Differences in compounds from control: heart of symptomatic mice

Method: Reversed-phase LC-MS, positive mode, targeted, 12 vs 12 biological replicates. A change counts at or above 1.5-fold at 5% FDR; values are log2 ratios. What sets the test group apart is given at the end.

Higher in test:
* Carnosine	+2.5, 11/11 agree
* Spermidine	+2.4, 11/11 agree
* Methionine	+1.8, 11/11 agree
* Guanine	+1.8, 12/12 agree
* Ophthalmic acid	+1.7, 11/11 agree
* Guanosine	+1.6, 11/12 agree
* Pipecolic acid	+1.5, 12/12 agree
* Histamine	+1.4, 10/11 agree
* Phosphocreatine	+1.3, 11/11 agree
* Glycine	+1.3, 12/12 agree
* Proline	+1.2, 11/12 agree
* Threonine	+1.2, 12/12 agree
* Serine	+1.1, 12/12 agree
* Trigonelline	+1.1, 12/12 agree
* Asparagine	+1.1, 12/12 agree
* Ornithine	+1.0, 10/12 agree
* Sphinganine	+0.9, 11/11 agree
* GABA	+0.9, 11/11 agree
* Phenylalanine	+0.7, 11/12 agree
* Uridine	+0.6, 10/11 agree

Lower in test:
* CAR 12:0	-2.8, 11/11 agree
* NAD+	-1.8, 11/11 agree
* Adenosine 3',5'-diphosphate	-1.7, 11/11 agree
* AMP	-1.7, 11/11 agree
* 5-Hydroxylysine	-1.5, 12/12 agree
* Carnitine	-1.4, 12/12 agree
* N-Acetylaspartic acid	-1.3, 12/12 agree
* CDP-choline	-1.3, 11/11 agree
* Xanthurenic acid	-1.0, 11/11 agree
* Pantothenic acid	-1.0, 10/11 agree
* 5'-Methylthioadenosine	-0.9, 11/12 agree
* Glutamine	-0.9, 12/12 agree
* Creatinine	-0.8, 11/11 agree
* Epinephrine	-0.7, 11/11 agree
* Nicotinamide	-0.7, 11/11 agree
* GMP	-0.6, 10/11 agree
* Xanthine	-0.6, 8/11 agree

The two groups: CHCHD10 S59L/+ knock-in vs wild type. Hearts of symptomatic mice heterozygous for the S59L knock-in mutation in Chchd10 were compared with those of wild-type littermates. The mitochondrial protein CHCHD10 is mutated in inherited myopathy, cardiomyopathy and ALS. The S59L mutation leads to mitochondrial dysfunction and reduced oxidative phosphorylation in the mouse heart. Metabolites were measured by targeted reversed-phase LC-MS in positive ion mode.

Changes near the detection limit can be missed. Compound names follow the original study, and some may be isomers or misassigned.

Mutant hearts have lower levels of several purine nucleotides and related compounds (AMP, GMP, NAD+, hypoxanthine, xanthine), while phosphocreatine is higher. Carnitine and lauroylcarnitine fall, consistent with disturbed fatty acid handling. Carnosine, spermidine and several amino acids rise.